## Escherichia coli Phenylacetic acid degradation protein PaaY (paaY)

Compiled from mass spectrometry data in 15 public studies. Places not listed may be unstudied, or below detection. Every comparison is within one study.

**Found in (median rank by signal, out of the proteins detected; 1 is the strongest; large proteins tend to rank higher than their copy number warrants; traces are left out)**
- cultured cells	#1200 of 2200 (9 studies, middle half 1000 to 1400)
- cultured cells (Escherichia coli with Escherichia phage hildybeyeler)	#1500 of 2400 (1 study)
- biofilm	#1500 of 2400 (1 study)
- cultured cells (Escherichia coli with Escherichia virus T7)	#1800 of 2700 (1 study)

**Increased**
- aerobic vs anaerobic growth, wild type, in Escherichia coli K-12 MG1655 cells grown in MOPS glucose minimal medium: 1.8× (n=3)

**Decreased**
- 90 min outgrowth vs stationary phase (0 min), in Escherichia coli K-12 cells growing in LB: quantified only in 0 min (n=2)
- tolC ybjP double deletion vs wild type, exponential phase, in Escherichia coli BW25113 cells grown in Mueller Hinton broth, exponential phase: 1.8× (n=3)

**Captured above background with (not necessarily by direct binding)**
- Ap3A photoaffinity probe with UV vs beads only, in streptavidin pull-downs from wild-type Escherichia coli cell lysate: 3.9× (n=3)
- Ap4A photoaffinity probe with UV vs beads only, in streptavidin pull-downs from wild-type Escherichia coli cell lysate: 3.3× (n=3)